MMAB, Corrinoid adenosyltransferase MMAB, Bos taurus [Q58D49]

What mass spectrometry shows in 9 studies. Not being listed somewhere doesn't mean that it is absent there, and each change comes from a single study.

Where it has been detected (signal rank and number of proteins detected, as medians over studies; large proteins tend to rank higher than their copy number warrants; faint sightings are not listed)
- 4-6 cell embryo: #560 of 1600 (1 study)
- blastocyst: #710 of 2000 (1 study)
- liver: #430 of 720 (1 study)
- embryo: #740 of 1700 (1 study)
- sperm: #830 of 2100 (2 studies, 820 to 840)
- 8-12 cell embryo: #720 of 1600 (1 study)
- kidney: #2100 of 5200 (1 study)
- arcuate nucleus: #2400 of 4300 (1 study)
- testis: #2600 of 4400 (1 study)

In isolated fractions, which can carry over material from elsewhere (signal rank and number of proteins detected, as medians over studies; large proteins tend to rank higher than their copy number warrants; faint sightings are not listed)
- heart, mitochondria: #780 of 3500 (1 study)